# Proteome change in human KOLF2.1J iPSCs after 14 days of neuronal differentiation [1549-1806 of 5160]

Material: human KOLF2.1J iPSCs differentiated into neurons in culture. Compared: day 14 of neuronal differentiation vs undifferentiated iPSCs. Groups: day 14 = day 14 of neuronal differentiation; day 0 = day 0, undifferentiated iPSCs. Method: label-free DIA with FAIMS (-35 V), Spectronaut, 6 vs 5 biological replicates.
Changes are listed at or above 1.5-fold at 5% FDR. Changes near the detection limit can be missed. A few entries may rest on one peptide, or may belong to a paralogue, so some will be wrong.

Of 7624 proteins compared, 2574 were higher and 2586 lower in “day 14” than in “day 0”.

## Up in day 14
GFOD2 – Glucose-fructose oxidoreductase domain-containing protein 2  6x, 6/6 agree
CCDC184 – Coiled-coil domain-containing protein 184  6x, 6/6 agree
EPM2AIP1 – EPM2A-interacting protein 1  6x, 6/6 agree
KLHL42 – Kelch-like protein 42  5.9x, 6/6 agree
KLC2 – Kinesin light chain 2  5.9x, 6/6 agree
OXSM – 3-oxoacyl-[acyl-carrier-protein] synthase, mitochondrial  5.9x, 6/6 agree
OSBPL5 – Oxysterol-binding protein-related protein 5  5.9x, 6/6 agree
RAB5B – Ras-related protein Rab-5B  5.9x, 6/6 agree
CASK – Peripheral plasma membrane protein CASK  5.9x, 6/6 agree
CRTAC1 – Cartilage acidic protein 1  5.9x, 6/6 agree
KIF26A – Kinesin-like protein KIF26A  5.9x, 6/6 agree
GNB5 – Guanine nucleotide-binding protein subunit beta-5  5.9x, 6/6 agree
FZD3 – Frizzled-3  5.9x, 6/6 agree
SPRY2 – Protein sprouty homolog 2  5.9x, 6/6 agree
UBE2C – Ubiquitin-conjugating enzyme E2 C  5.8x, 6/6 agree
TM7SF2 – Delta(14)-sterol reductase TM7SF2  5.8x, 6/6 agree
GSK3B – Glycogen synthase kinase-3 beta  5.8x, 6/6 agree
ATP5ME – ATP synthase F(0) complex subunit e, mitochondrial  5.8x, 6/6 agree
FYTTD1 – UAP56-interacting factor  5.8x, 6/6 agree
SHF – Src homology 2 domain containing F  5.8x, 6/6 agree
GREB1 – Protein GREB1  5.8x, 6/6 agree
PTEN – Phosphatidylinositol 3,4,5-trisphosphate 3-phosphatase and dual-specificity protein phosphatase PTEN  5.8x, 6/6 agree
TRIM46 – Tripartite motif-containing protein 46  5.8x, 6/6 agree
RANBP6 – Ran-binding protein 6  5.8x, 6/6 agree
RAP2A – Ras-related protein Rap-2a  5.8x, 6/6 agree
TNC – Tenascin  5.7x, 6/6 agree
GNAI1 – Guanine nucleotide-binding protein G(i) subunit alpha-1  5.7x, 6/6 agree
SRR – Serine racemase  5.7x, 6/6 agree
SIPA1L2 – Signal-induced proliferation-associated 1-like protein 2  5.7x, 6/6 agree
CENPI – Centromere protein I  5.7x, 3/3 agree
SYN3 – Synapsin-3  5.7x, 6/6 agree
ATP1B2 – Sodium/potassium-transporting ATPase subunit beta-2  5.7x, 6/6 agree
ADAM22 – Disintegrin and metalloproteinase domain-containing protein 22  5.7x, 6/6 agree
DOT1L – Histone-lysine N-methyltransferase, H3 lysine-79 specific  5.7x, 6/6 agree
FUCA1 – Tissue alpha-L-fucosidase  5.7x, 6/6 agree
RYR1 – Ryanodine receptor 1  5.6x, 6/6 agree
RABEP1 – Rab GTPase-binding effector protein 1  5.6x, 6/6 agree
ACYP1 – Acylphosphatase-1  5.6x, 6/6 agree
HSD17B8 – (3R)-3-hydroxyacyl-CoA dehydrogenase  5.6x, 6/6 agree
SEZ6L2 – Seizure 6-like protein 2  5.6x, 6/6 agree
PPP1R14A – Protein phosphatase 1 regulatory subunit 14A  5.6x, 6/6 agree
PCYOX1L – Prenylcysteine oxidase 1-like  5.6x, 6/6 agree
ALDH5A1 – Succinate-semialdehyde dehydrogenase, mitochondrial  5.6x, 6/6 agree
NDST2 – Bifunctional heparan sulfate N-deacetylase/N-sulfotransferase 2  5.6x, 6/6 agree
GALNT16 – Polypeptide N-acetylgalactosaminyltransferase 16  5.6x, 6/6 agree
WDR13 – WD repeat-containing protein 13  5.6x, 6/6 agree
SENP7 – Sentrin-specific protease 7  5.6x, 6/6 agree
C1orf226 – Uncharacterized protein C1orf226  5.5x, 6/6 agree
ASAH1 – Acid ceramidase  5.5x, 6/6 agree
GNAQ – Guanine nucleotide-binding protein G(q) subunit alpha  5.5x, 6/6 agree
SCUBE1 – Signal peptide, CUB and EGF-like domain-containing protein 1  5.5x, 6/6 agree
NEDD4L – E3 ubiquitin-protein ligase NEDD4-like  5.5x, 6/6 agree
AMDHD2 – N-acetylglucosamine-6-phosphate deacetylase  5.5x, 6/6 agree
MPZL1 – Myelin protein zero-like protein 1  5.5x, 6/6 agree
ZEB2 – Zinc finger E-box-binding homeobox 2  5.5x, 6/6 agree
SDK2 – Protein sidekick-2  5.5x, 6/6 agree
TUBB2B – Tubulin beta-2B chain  5.5x, 6/6 agree
PTPRS – Receptor-type tyrosine-protein phosphatase S  5.5x, 6/6 agree
AMOT – Angiomotin  5.5x, 6/6 agree
ASAP2 – Arf-GAP with SH3 domain, ANK repeat and PH domain-containing protein 2  5.5x, 6/6 agree
PARD6A – Partitioning defective 6 homolog alpha  5.5x, 6/6 agree
CNTROB – Centrobin  5.5x, 2/2 agree
MARK4 – MAP/microtubule affinity-regulating kinase 4  5.5x, 6/6 agree
SLC36A4 – Neutral amino acid uniporter 4  5.5x, 6/6 agree
DLG4 – Disks large homolog 4  5.5x, 6/6 agree
RMC1 – Regulator of MON1-CCZ1 complex  5.5x, 6/6 agree
SNX19 – Sorting nexin-19  5.4x, 6/6 agree
TEX2 – Testis-expressed protein 2  5.4x, 6/6 agree
CLIP1 – CAP-Gly domain-containing linker protein 1  5.4x, 6/6 agree
ATP5F1B – ATP synthase F(1) complex subunit beta, mitochondrial  5.4x, 6/6 agree
EFNB3 – Ephrin-B3  5.4x, 6/6 agree
FSD1 – Fibronectin type III and SPRY domain-containing protein 1  5.4x, 6/6 agree
ASTN2 – Astrotactin-2  5.4x, 6/6 agree
VAT1 – Synaptic vesicle membrane protein VAT-1 homolog  5.4x, 6/6 agree
SLC25A14 – Brain mitochondrial carrier protein 1  5.4x, 6/6 agree
SOD2 – Superoxide dismutase [Mn], mitochondrial  5.4x, 6/6 agree
VAV3 – Guanine nucleotide exchange factor VAV3  5.4x, 6/6 agree
CAMK2G – Calcium/calmodulin-dependent protein kinase type II subunit gamma  5.4x, 6/6 agree
TOMM40L – Mitochondrial import receptor subunit TOM40B  5.4x, 6/6 agree
SESTD1 – SEC14 domain and spectrin repeat-containing protein 1  5.4x, 6/6 agree
TC2N – Tandem C2 domains nuclear protein  5.4x, 6/6 agree
RAB4B – Ras-related protein Rab-4B  5.4x, 6/6 agree
LCOR – Ligand-dependent corepressor  5.4x, 6/6 agree
ADD2 – Beta-adducin  5.4x, 6/6 agree
TRAPPC14 – Trafficking protein particle complex subunit 14  5.4x, 6/6 agree
EML2 – Echinoderm microtubule-associated protein-like 2  5.3x, 6/6 agree
FAHD1 – Oxaloacetate tautomerase FAHD1, mitochondrial  5.3x, 6/6 agree
PCDHA4 – Protocadherin alpha-4  5.3x, 6/6 agree
CYB5R2 – NADH-cytochrome b5 reductase 2  5.3x, 6/6 agree
KIF18B – Kinesin-like protein KIF18B  5.3x, 6/6 agree
PTPN5 – Tyrosine-protein phosphatase non-receptor type 5  5.3x, 6/6 agree
BRSK2 – Serine/threonine-protein kinase BRSK2  5.3x, 6/6 agree
FMN2 – Formin-2  5.3x, 6/6 agree
HDGFL3 – Hepatoma-derived growth factor-related protein 3  5.3x, 6/6 agree
LRRC57 – Leucine-rich repeat-containing protein 57  5.3x, 6/6 agree
CRABP1 – Cellular retinoic acid-binding protein 1  5.3x, 6/6 agree
CERS1 – Ceramide synthase 1  5.3x, 6/6 agree
NAPA – Alpha-soluble NSF attachment protein  5.3x, 6/6 agree
PACS1 – Phosphofurin acidic cluster sorting protein 1  5.3x, 6/6 agree
IDH2 – Isocitrate dehydrogenase [NADP], mitochondrial  5.3x, 6/6 agree
MYO5C – Unconventional myosin-Vc  5.2x, 6/6 agree
UNKL – Unk like zinc finger  5.2x, 5/5 agree
ZDHHC6 – Palmitoyltransferase ZDHHC6  5.2x, 6/6 agree
ATP5PF – ATP synthase peripheral stalk subunit F6, mitochondrial  5.2x, 5/5 agree
ZNF551 – Zinc finger protein 551  5.2x, 2/2 agree
GAA – Lysosomal alpha-glucosidase  5.2x, 6/6 agree
DCTN6 – Dynactin subunit 6  5.2x, 6/6 agree
SBF2 – Myotubularin-related protein 13  5.2x, 6/6 agree
KIAA1217 – Sickle tail protein homolog  5.2x, 6/6 agree
DCXR – L-xylulose reductase  5.2x, 6/6 agree
NETO2 – Neuropilin and tolloid-like protein 2  5.2x, 6/6 agree
KIF21A – Kinesin-like protein KIF21A  5.2x, 6/6 agree
GMIP – GEM-interacting protein  5.2x, 6/6 agree
TPD52 – Tumor protein D52  5.2x, 6/6 agree
SYT13 – Synaptotagmin-13  5.2x, 6/6 agree
PTPDC1 – Protein tyrosine phosphatase domain-containing protein 1  5.2x, 6/6 agree
CADM4 – Cell adhesion molecule 4  5.1x, 6/6 agree
TAPT1 – Transmembrane anterior posterior transformation protein 1 homolog  5.1x, 6/6 agree
NAP1L5 – Nucleosome assembly protein 1-like 5  5.1x, 6/6 agree
VGF – Neurosecretory protein VGF  5.1x, 6/6 agree
PCLO – Protein piccolo  5.1x, 6/6 agree
CEP170 – Centrosomal protein of 170 kDa  5.1x, 6/6 agree
TPM2 – Tropomyosin beta chain  5.1x, 2/2 agree
FHL1 – Four and a half LIM domains protein 1  5.1x, 6/6 agree
ST8SIA3 – Alpha-N-acetylneuraminate alpha-2,8-sialyltransferase ST8SIA3  5.1x, 6/6 agree
CYRIA – CYFIP-related Rac1 interactor A  5.1x, 6/6 agree
ACTR1B – Beta-centractin  5.1x, 6/6 agree
KIDINS220 – Kinase D-interacting substrate of 220 kDa  5.1x, 6/6 agree
SESN2 – Sestrin-2  5.1x, 6/6 agree

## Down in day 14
CHD1L – Chromodomain-helicase-DNA-binding protein 1-like  4.3x, 6/6 agree
RIOK2 – Serine/threonine-protein kinase RIO2  4.3x, 6/6 agree
MGME1 – Mitochondrial genome maintenance exonuclease 1  4.3x, 6/6 agree
ARFIP1 – Arfaptin-1  4.3x, 6/6 agree
PFKP – ATP-dependent 6-phosphofructokinase, platelet type  4.3x, 6/6 agree
INPPL1 – Phosphatidylinositol 3,4,5-trisphosphate 5-phosphatase 2  4.3x, 6/6 agree
RASA2 – Ras GTPase-activating protein 2  4.3x, 5/5 agree
UCK1 – Uridine-cytidine kinase 1  4.3x, 4/4 agree
LMO4 – LIM domain transcription factor LMO4  4.3x, 6/6 agree
LGMN – Legumain  4.3x, 6/6 agree
PHF3 – PHD finger protein 3  4.2x, 6/6 agree
IQGAP3 – Ras GTPase-activating-like protein IQGAP3  4.2x, 6/6 agree
ING5/ING4 – Inhibitor of growth protein 5  4.2x, 6/6 agree
GCC2 – GRIP and coiled-coil domain-containing protein 2  4.2x, 6/6 agree
GSE1 – Genetic suppressor element 1  4.2x, 6/6 agree
SPAG7 – Sperm-associated antigen 7  4.2x, 6/6 agree
SRPK1 – SRSF protein kinase 1  4.2x, 6/6 agree
MGA – MAX gene-associated protein  4.2x, 6/6 agree
HMGCR – 3-hydroxy-3-methylglutaryl-coenzyme A reductase  4.2x, 6/6 agree
SEMA4B – Semaphorin-4B  4.2x, 2/2 agree
NIP7 – 60S ribosome subunit biogenesis protein NIP7 homolog  4.2x, 6/6 agree
HOOK1 – Protein Hook homolog 1  4.2x, 6/6 agree
ATAD2 – ATPase family AAA domain-containing protein 2  4.2x, 6/6 agree
NUFIP2 – FMR1-interacting protein NUFIP2  4.2x, 6/6 agree
WDR36 – WD repeat-containing protein 36  4.2x, 6/6 agree
RPL18 – Large ribosomal subunit protein eL18  4.1x, 6/6 agree
SLC1A5 – Neutral amino acid transporter B(0)  4.1x, 6/6 agree
GRWD1 – Glutamate-rich WD repeat-containing protein 1  4.1x, 6/6 agree
RFC4 – Replication factor C subunit 4  4.1x, 6/6 agree
RCL1 – RNA 3'-terminal phosphate cyclase-like protein  4.1x, 6/6 agree
CPZ – Carboxypeptidase Z  4.1x, 4/4 agree
NLE1 – Notchless protein homolog 1  4.1x, 6/6 agree
BRAT1 – Integrator complex assembly factor BRAT1  4.1x, 6/6 agree
ORC2 – Origin recognition complex subunit 2  4.1x, 6/6 agree
UBR5 – E3 ubiquitin-protein ligase UBR5  4.1x, 6/6 agree
CDK7 – Cyclin-dependent kinase 7  4.1x, 6/6 agree
TFB1M – Dimethyladenosine transferase 1, mitochondrial  4.1x, 6/6 agree
RWDD1 – RWD domain-containing protein 1  4.1x, 3/3 agree
GABPA – GA-binding protein alpha chain  4.1x, 6/6 agree
NAA16 – N-alpha-acetyltransferase 16, NatA auxiliary subunit  4.1x, 6/6 agree
PDSS2 – All trans-polyprenyl-diphosphate synthase PDSS2  4.1x, 4/4 agree
NCOA4 – Nuclear receptor coactivator 4  4.1x, 6/6 agree
RPL4 – Large ribosomal subunit protein uL4  4.1x, 6/6 agree
HSPA14 – Heat shock 70 kDa protein 14  4.1x, 6/6 agree
UCK2 – Uridine-cytidine kinase 2  4.1x, 3/3 agree
SEMA3A – Semaphorin-3A  4.1x, 6/6 agree
GULP1 – PTB domain-containing engulfment adapter protein 1  4.1x, 5/5 agree
ANP32E – Acidic leucine-rich nuclear phosphoprotein 32 family member E  4.1x, 6/6 agree
RRP9 – U3 small nucleolar RNA-interacting protein 2  4x, 6/6 agree
HNRNPF – Heterogeneous nuclear ribonucleoprotein F  4x, 6/6 agree
MARF1 – Meiosis regulator and mRNA stability factor 1  4x, 2/2 agree
STK10 – Serine/threonine-protein kinase 10  4x, 6/6 agree
NAA40 – N-alpha-acetyltransferase 40  4x, 6/6 agree
BCL9L – B-cell CLL/lymphoma 9-like protein  4x, 2/2 agree
URB1 – Nucleolar pre-ribosomal-associated protein 1  4x, 6/6 agree
MEPCE – 7SK snRNA methylphosphate capping enzyme  4x, 6/6 agree
CDK5RAP2 – CDK5 regulatory subunit-associated protein 2  4x, 6/6 agree
TASOR – Protein TASOR  4x, 6/6 agree
NCL – Nucleolin  4x, 6/6 agree
MAPK14 – Mitogen-activated protein kinase 14  4x, 6/6 agree
DUS1L – tRNA-dihydrouridine(16/17) synthase [NAD(P)(+)]-like  4x, 6/6 agree
ISLR2 – Immunoglobulin superfamily containing leucine-rich repeat protein 2  4x, 6/6 agree
SMG7 – Nonsense-mediated mRNA decay factor SMG7  4x, 2/2 agree
SNX5 – Sorting nexin-5  4x, 6/6 agree
SNUPN – Snurportin-1  4x, 6/6 agree
LRBA – Lipopolysaccharide-responsive and beige-like anchor protein  4x, 6/6 agree
RPF2 – Ribosome production factor 2 homolog  4x, 6/6 agree
LGALS3BP – Galectin-3-binding protein  4x, 6/6 agree
KCT2 – Keratinocyte-associated transmembrane protein 2  3.9x, 6/6 agree
GEMIN4 – Gem-associated protein 4  3.9x, 6/6 agree
STXBP4 – Syntaxin-binding protein 4  3.9x, 3/3 agree
LSG1 – Large subunit GTPase 1 homolog  3.9x, 6/6 agree
ARK2N – Protein ARK2N  3.9x, 6/6 agree
MOV10 – Helicase MOV-10  3.9x, 6/6 agree
GSTCD – Glutathione S-transferase C-terminal domain-containing protein  3.9x, 6/6 agree
RPF1 – Ribosome production factor 1  3.9x, 6/6 agree
DPH2 – 2-(3-amino-3-carboxypropyl)histidine synthase subunit 2  3.9x, 6/6 agree
RPUSD2 – Pseudouridylate synthase RPUSD2  3.9x, 5/5 agree
INCENP – Inner centromere protein  3.9x, 4/4 agree
KDM3A – Lysine-specific demethylase 3A  3.9x, 6/6 agree
AK4 – Adenylate kinase 4, mitochondrial  3.9x, 6/6 agree
NUP50 – Nuclear pore complex protein Nup50  3.9x, 6/6 agree
DCTD – Deoxycytidylate deaminase  3.9x, 6/6 agree
PCDH10 – Protocadherin-10  3.9x, 6/6 agree
ZNF202 – Zinc finger protein 202  3.9x, 5/5 agree
PDP2 – [Pyruvate dehydrogenase [acetyl-transferring]]-phosphatase 2, mitochondrial  3.9x, 5/5 agree
TAF6 – Transcription initiation factor TFIID subunit 6  3.9x, 6/6 agree
NOL11 – Nucleolar protein 11  3.9x, 6/6 agree
WDR12 – Ribosome biogenesis protein WDR12  3.9x, 6/6 agree
GFPT1 – Glutamine--fructose-6-phosphate aminotransferase [isomerizing] 1  3.9x, 6/6 agree
URB2 – Unhealthy ribosome biogenesis protein 2 homolog  3.9x, 6/6 agree
C1orf122 – Uncharacterized protein C1orf122  3.9x, 6/6 agree
ABCC4 – ATP-binding cassette sub-family C member 4  3.9x, 5/5 agree
SGO1 – Shugoshin 1  3.9x, 2/2 agree
RPA1 – Replication protein A 70 kDa DNA-binding subunit  3.9x, 6/6 agree
PRKD3 – Serine/threonine-protein kinase D3  3.8x, 6/6 agree
TTC27 – Tetratricopeptide repeat protein 27  3.8x, 6/6 agree
AAAS – Aladin  3.8x, 6/6 agree
CLUH – Clustered mitochondria protein homolog  3.8x, 6/6 agree
NAP1L1 – Nucleosome assembly protein 1 like 1  3.8x, 6/6 agree
RRS1 – Ribosome biogenesis regulatory protein homolog  3.8x, 6/6 agree
IMP3 – U3 small nucleolar ribonucleoprotein protein IMP3  3.8x, 6/6 agree
NIBAN2 – Protein Niban 2  3.8x, 6/6 agree
ADA – Adenosine deaminase  3.8x, 4/4 agree
TOR1AIP2 – Torsin-1A-interacting protein 2  3.8x, 6/6 agree
MAT1A – S-adenosylmethionine synthase isoform type-1  3.8x, 6/6 agree
ANOS1 – Anosmin-1  3.8x, 6/6 agree
ZNF286A – Zinc finger protein 286A  3.8x, 4/4 agree
EZR – Ezrin  3.8x, 6/6 agree
RTKN – Rhotekin  3.8x, 6/6 agree
CAST – Calpastatin  3.8x, 6/6 agree
NAPEPLD – N-acyl-phosphatidylethanolamine-hydrolyzing phospholipase D  3.8x, 2/2 agree
AAMP – Angio-associated migratory cell protein  3.8x, 6/6 agree
PPP2R1B – Serine/threonine-protein phosphatase 2A 65 kDa regulatory subunit A beta isoform  3.8x, 6/6 agree
GMNN – Geminin  3.8x, 2/2 agree
GATAD2A – Transcriptional repressor p66-alpha  3.8x, 6/6 agree
CEP43 – Centrosomal protein 43  3.7x, 6/6 agree
CYP39A1 – 24-hydroxycholesterol 7-alpha-hydroxylase  3.7x, 6/6 agree
CHD1 – Chromodomain-helicase-DNA-binding protein 1  3.7x, 6/6 agree
PKN2 – Serine/threonine-protein kinase N2  3.7x, 6/6 agree
ZNF649 – Zinc finger protein 649  3.7x, 5/5 agree
NOTCH1 – Neurogenic locus notch homolog protein 1  3.7x, 4/4 agree
ANKRD52 – Serine/threonine-protein phosphatase 6 regulatory ankyrin repeat subunit C  3.7x, 2/2 agree
EIF4G1 – Eukaryotic translation initiation factor 4 gamma 1  3.7x, 6/6 agree
GMPS – GMP synthase [glutamine-hydrolyzing]  3.7x, 6/6 agree
MDM4 – Protein Mdm4  3.7x, 5/5 agree
MNAT1 – CDK-activating kinase assembly factor MAT1  3.7x, 5/5 agree
SAP30 – Histone deacetylase complex subunit SAP30  3.7x, 6/6 agree
IRF3 – Interferon regulatory factor 3  3.7x, 6/6 agree